Title: Saccharomyces cerevisiae Laminarase-resistance protein LRE1 (LRE1) [P25579]

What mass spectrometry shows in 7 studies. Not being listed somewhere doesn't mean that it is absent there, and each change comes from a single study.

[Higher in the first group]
* rpn4 deletion vs wild type, both untreated, in wild-type Saccharomyces cerevisiae cells grown in SCD medium: 1.9× (n=4)
* prior heat shock vs no heat shock, 1 h glucose starvation, in haploid Saccharomyces cerevisiae cells grown in SCD medium: 2.1× (n=4)
* prior heat shock vs no heat shock, 20 h glucose starvation, in haploid Saccharomyces cerevisiae cells grown in SCD medium: 2.1× (n=4)

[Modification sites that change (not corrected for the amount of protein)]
* S103 phosphorylation (P25579): nocodazole mitotic arrest (90 min) vs early S-phase (30 min) after release from G1, in W303 Saccharomyces cerevisiae cells synchronized in G1 with alpha factor and released: 1.7× lower (n=3)
* S112 phosphorylation (P25579): nocodazole mitotic arrest (90 min) vs early S-phase (30 min) after release from G1, in W303 Saccharomyces cerevisiae cells synchronized in G1 with alpha factor and released: 1.4× lower (n=3)
* S156 phosphorylation (P25579): 8 days of starvation vs exponential growth, both untreated, in Saccharomyces cerevisiae cells grown in SD medium: 4.2× higher (n=3)
* S156 phosphorylation (P25579): starvation vs exponential growth, in Saccharomyces cerevisiae BY4741 cells: 1.6× lower (n=2)
* S244 phosphorylation (P25579): nocodazole mitotic arrest (90 min) vs early S-phase (30 min) after release from G1, in W303 Saccharomyces cerevisiae cells synchronized in G1 with alpha factor and released: 1.5× lower (n=3)
* S276 phosphorylation (P25579): heat shock vs exponential growth, both untreated, in Saccharomyces cerevisiae cells grown in SD medium: quantified only in exponential untreated (n=3)
* S356 phosphorylation (P25579): rapamycin for 1 h vs untreated, in npr1 deletion cells, in Saccharomyces cerevisiae cells grown in synthetic dextrose complete medium: 1.8× lower (n=3)
* S356 phosphorylation (P25579): nocodazole mitotic arrest (90 min) vs early S-phase (30 min) after release from G1, in W303 Saccharomyces cerevisiae cells synchronized in G1 with alpha factor and released: 2.7× lower (n=3)
* S356 phosphorylation (P25579): nitrogen starvation vs exponential growth, wild type, in Saccharomyces cerevisiae wild-type cells grown in synthetic dextrose complete medium: 4.3× lower (n=6)
* S371 phosphorylation (P25579): rapamycin for 1 h vs untreated, in npr1 deletion cells, in Saccharomyces cerevisiae cells grown in synthetic dextrose complete medium: 2.8× lower (n=3)
* S371 phosphorylation (P25579): nitrogen starvation vs exponential growth, wild type, in Saccharomyces cerevisiae wild-type cells grown in synthetic dextrose complete medium: 2× lower (n=6)
* S373 phosphorylation (P25579): starvation vs exponential growth, in Saccharomyces cerevisiae BY4741 cells: 1.9× lower (n=2)
* S393 phosphorylation (P25579): rapamycin for 1 h vs untreated, in npr1 deletion cells, in Saccharomyces cerevisiae cells grown in synthetic dextrose complete medium: 1.7× lower (n=3)
* S457 phosphorylation (P25579): starvation vs exponential growth, in Saccharomyces cerevisiae BY4741 cells: quantified only in Exponential (n=2)
* S471 phosphorylation (P25579): nitrogen starvation vs exponential growth, wild type, in Saccharomyces cerevisiae wild-type cells grown in synthetic dextrose complete medium: 2× higher (n=6)
* T110 phosphorylation (P25579): rim15 deletion vs wild type, both treated with rapamycin for 1 h, in Saccharomyces cerevisiae cells grown in synthetic dextrose complete medium: 4.2× lower (n=3)
* T22 phosphorylation (P25579): nitrogen starvation vs exponential growth, wild type, in Saccharomyces cerevisiae wild-type cells grown in synthetic dextrose complete medium: 1.7× lower (n=6)
* T300 phosphorylation (P25579): nitrogen starvation vs exponential growth, wild type, in Saccharomyces cerevisiae wild-type cells grown in synthetic dextrose complete medium: 1.9× lower (n=6)
* T91 phosphorylation (P25579): nitrogen starvation vs exponential growth, wild type, in Saccharomyces cerevisiae wild-type cells grown in synthetic dextrose complete medium: 1.6× lower (n=6)